== ZEAMMB73_Zm00001d031688, Putative 14-3-3 protein in Zea mays ==

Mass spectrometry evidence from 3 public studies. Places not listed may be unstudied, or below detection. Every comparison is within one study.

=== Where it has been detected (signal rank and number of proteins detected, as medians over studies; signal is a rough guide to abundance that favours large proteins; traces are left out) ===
- embryo	rank 630 of 1700 (1 study)
- leaf	rank 620 of 1500 (2 studies, 170 to 1100)

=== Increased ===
- water stress vs well-watered — leaves of drought-tolerant popcorn inbred line L71 (Zea mays var. everta) — 3.1× (n=3)

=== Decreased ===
- callus induced from immature embryo (one month) vs immature embryo — callus induced in culture from immature zygotic embryos of maize Tuxpeño VS-535 vs immature zygotic embryos of maize Tuxpeño VS-535 — 2.8× (n=3)
- mature embryo vs immature embryo — mature zygotic embryos of maize Tuxpeño VS-535 vs immature zygotic embryos of maize Tuxpeño VS-535 — 2.3× (n=3)